**Nenf (Neudesin) in Rattus norvegicus**

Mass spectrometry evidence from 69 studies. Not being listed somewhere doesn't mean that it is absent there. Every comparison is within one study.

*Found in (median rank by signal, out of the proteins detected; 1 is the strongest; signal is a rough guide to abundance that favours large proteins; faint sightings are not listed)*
* amygdala	#36 of 76 (1 study)
* hypothalamus	#37 of 77 (1 study)
* dorsal striatum	#42 of 66 (1 study)
* prefrontal cortex	#43 of 64 (1 study)
* INS-1 832/13 cells	#670 of 3200 (1 study)
* bone marrow mesenchymal stromal cells	#1000 of 7300 (1 study)
* cardiomyocytes	#920 of 4000 (3 studies, 860 to 2000)
* glomerulus	#1200 of 6200 (1 study)
* atrial cardiomyocytes	#1000 of 4400 (1 study)
* PC12 cells	#1000 of 3700 (2 studies, 930 to 1100)
* testis	#910 of 3000 (4 studies, 850 to 1300)
* heart ventricle	#830 of 2100 (1 study)
* cardiac fibroblasts	#970 of 2800 (1 study)
* neurointermediate lobe of pituitary	#1600 of 7400 (2 studies, 1200 to 2000)
* kidney tubules	#1500 of 5900 (1 study)
* heart	#1400 of 4000 (9 studies, middle half 1400 to 2400)
* muscle	#840 of 1400 (1 study)
* medial prefrontal cortex	#1600 of 4500 (1 study)
* left atrium	#1800 of 5600 (1 study)
* lateral septum	#1500 of 3800 (1 study)
* prostate	#1500 of 3900 (1 study)
* right atrium	#1900 of 5700 (1 study)
* right ventricle	#1800 of 5300 (1 study)
* RCS cells	#1500 of 3400 (1 study)
* Sertoli cells	#1700 of 4400 (1 study)
* INS-1E cells	#2200 of 6300 (2 studies, 640 to 3700)
* cerebral cortex	#1700 of 3900 (1 study)
* primitive heart tube	#2400 of 7100 (1 study)
* lung	#2100 of 5100 (3 studies, 1500 to 2400)
* frontal cortex	#2200 of 5800 (2 studies, 1700 to 2700)
* left ventricle	#2100 of 5400 (1 study)
* spleen	#1500 of 2600 (1 study)
* kidney	#2200 of 5100 (5 studies, 1700 to 2700)
* hippocampus	#2300 of 5200 (6 studies, 2000 to 2900)
* heart left ventricle	#1800 of 3300 (4 studies, 1400 to 2400)
* skeletal muscle	#1900 of 3400 (1 study)
* brain	#1800 of 3300 (5 studies, 1600 to 2600)
* liver	#2300 of 4900 (2 studies, 1600 to 2900)
* spinal cord	#2500 of 5700 (4 studies, 1900 to 3000)
* nucleus accumbens	#2600 of 5900 (2 studies, 2500 to 2800)
* trigeminal ganglion	#2400 of 4800 (1 study)
* medial amygdala	#2400 of 4500 (1 study)
* oligodendrocyte precursor cells	#2200 of 3400 (1 study)
* astrocytes	#2400 of 3700 (1 study)
* INS-1 cells	#2800 of 5000 (1 study)
* heart primordium	#3500 of 7200 (1 study)
* spermatocytes	#3000 of 4300 (1 study)
* cultured neuronal cells	#3600 of 6300 (1 study)
* cerebellum molecular layer	#3300 of 5100 (1 study)
* submandibular gland	#3200 of 4700 (1 study)

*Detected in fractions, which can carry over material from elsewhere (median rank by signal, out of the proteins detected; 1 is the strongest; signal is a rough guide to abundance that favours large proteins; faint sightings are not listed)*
* cardiomyocytes, membranes and myofilaments	#290 of 1500 (1 study)
* INS-1E cells, membranes	#1700 of 9300 (1 study)

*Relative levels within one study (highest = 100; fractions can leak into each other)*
* testis 100, heart 73, brain 36, skeletal muscle 34, down to liver 22
* testis 100, skeletal muscle 51, lung 48, kidney 48
* tumor cell spheroids 100, angiotumoroids 29, microvascular fragment spheroids 27
* fractions of INS-1E cells: membranes 100, whole 42, nucleus 19, cytoplasm 6

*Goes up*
* hippocampus of 8.5-month-old male rats | NHE6 knockout vs wild type | 1.3x (n=7)
* membrane-enriched fraction of rat L6 myoblast cell line differentiated into myotubes | 7-day myotubes vs undifferentiated myoblasts | 1.7x (n=3)

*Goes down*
* angiotumoroids of primary rat breast tumor cells co-cultured with adipose-derived microvascular fragments in low-attachment culture vs spheroids of primary rat breast tumor cells grown in low-attachment culture | angiotumoroid (tumor cells plus microvascular fragments) vs tumor cell spheroid | 3.2x (n=4)
* rat INS-1E insulinoma cells | thapsigargin 200 nM (16 h) vs untreated | 5.2x (n=2)
* rat INS-1E insulinoma cells | thapsigargin 200 nM (24 h) vs untreated | 7.1x (n=2)

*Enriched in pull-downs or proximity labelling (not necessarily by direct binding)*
* streptavidin pull-downs of pacSph-labelled sphingolipid-protein complexes from Sgpl1-knockout rat Ins1E cells | UV crosslinking vs no UV, after pacSph labelling | 21x (n=4, technical repeats)

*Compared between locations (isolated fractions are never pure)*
* femoral bone tissue of rats | defect callus with scaffold vs contralateral bone, diabetic rats, 21 days | 1.4x higher (n=4)
* Rattus norvegicus INS-1E cells | cytoplasm vs total lysate | 8.5x lower (n=3)
* Rattus norvegicus INS-1E cells | nucleus vs total lysate | 2.3x lower (n=3)
* Rattus norvegicus | skeletal muscle vs liver, both fresh frozen | 7.3x higher (n=4)
* Rattus norvegicus | testis vs liver, both fresh frozen | 8.2x higher (n=4)
* Rattus norvegicus | testis vs kidney | 2.2x higher (n=4)